**Chlorocebus sabaeus Zinc finger C2HC-type containing 1A (ZC2HC1A)**

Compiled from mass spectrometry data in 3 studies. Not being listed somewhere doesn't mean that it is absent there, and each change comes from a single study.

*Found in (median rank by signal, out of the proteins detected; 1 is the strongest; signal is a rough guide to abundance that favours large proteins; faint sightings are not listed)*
- COS-7 cells: rank 3300 of 7900 (1 study)
- Vero E6 cells: rank 2900 of 5100 (2 studies, 2100 to 3700)
- Vero E6 cells (Chlorocebus sabaeus with Severe acute respiratory syndrome coronavirus 2): rank 3000 of 5200 (2 studies, 2600 to 3500)